## Staphylococcus aureus SAUSA300_0146 DNA-binding protein

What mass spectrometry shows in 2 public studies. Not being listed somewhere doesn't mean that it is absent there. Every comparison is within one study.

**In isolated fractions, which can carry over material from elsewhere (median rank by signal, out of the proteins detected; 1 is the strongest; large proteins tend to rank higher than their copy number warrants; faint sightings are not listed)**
- cultured cells, culture medium — #120 of 1400 (1 study)

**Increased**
- xdrA mutant vs wild type, mid-exponential phase (5 h) [secreted proteins (TCA-precipitated culture supernatant) of Staphylococcus aureus USA300 LAC grown in TSB for 5 h]: 1.8× (n=3)

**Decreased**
- 16 h vs 3 h of growth [secreted proteins from Staphylococcus aureus USA300 LAC cultures grown in TSB]: 2.2× (n=4)